**Fascin (FSCN1) in Chlorocebus sabaeus**

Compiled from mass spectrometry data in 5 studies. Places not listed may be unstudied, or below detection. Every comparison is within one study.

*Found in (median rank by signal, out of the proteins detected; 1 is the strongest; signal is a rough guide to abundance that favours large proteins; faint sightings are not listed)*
- COS-7 cells | #1100 of 7900 (1 study)
- Vero E6 cells | #920 of 5100 (2 studies, 600 to 1200)
- Vero E6 cells (Chlorocebus sabaeus with Severe acute respiratory syndrome coronavirus 2) | #1000 of 4300 (4 studies, 610 to 1100)